## rps1901 Small ribosomal subunit protein eS19A, Schizosaccharomyces pombe

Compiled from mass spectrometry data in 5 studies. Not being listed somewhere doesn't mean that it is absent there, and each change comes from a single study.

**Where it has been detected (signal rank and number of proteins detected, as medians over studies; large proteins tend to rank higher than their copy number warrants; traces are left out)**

- cultured cells  no. 180 of 2400 (4 studies, 110 to 600)

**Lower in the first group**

- phosphate-free medium for 4 h vs before starvation — Schizosaccharomyces pombe whole-cell lysates — 1.4×
- phosphate-free medium for 8 h vs before starvation — Schizosaccharomyces pombe whole-cell lysates — 2.4×
- phosphate-free medium for 12 h vs before starvation — Schizosaccharomyces pombe whole-cell lysates — 3×
- phosphate-free medium for 24 h vs before starvation — Schizosaccharomyces pombe whole-cell lysates — 4.1×